Title: etfA, Electron transfer flavoprotein subunit alpha, Bacillus subtilis

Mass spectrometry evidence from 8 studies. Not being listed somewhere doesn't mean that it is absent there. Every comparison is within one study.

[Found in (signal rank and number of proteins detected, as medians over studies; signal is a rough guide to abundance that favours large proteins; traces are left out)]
• cultured cells  #380 of 1700 (5 studies, 51 to 950)
• pellicle biofilm  #980 of 2500 (1 study)
• spores and germinating cells  #840 of 1500 (1 study)

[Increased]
• Bacillus subtilis 168 cells grown in LB | transition phase vs late exponential phase, wild type | 3x (n=4)
• Bacillus subtilis 168 cells grown in LB | transition phase vs late exponential phase, ymcA deletion | 3.3x (n=4)
• Bacillus subtilis 168 cells grown in LB | transition phase vs late exponential phase, (p)ppGpp0 ymcA double mutant | 4.3x (n=4)

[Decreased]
• Bacillus subtilis cells grown in LB to mid-exponential phase | rosA deletion vs wild type | 1.8x (n=3)
• crude membrane fraction of Bacillus subtilis 168 carrying pRAG3::isaA grown in LB medium | subtilin-induced IsaA production (2 h) vs non-induced | quantified only in non-induced (n=3)
• Bacillus subtilis 168 cells grown in LB | ymcA deletion vs (p)ppGpp0 parent, late exponential phase | 1.7x (n=4)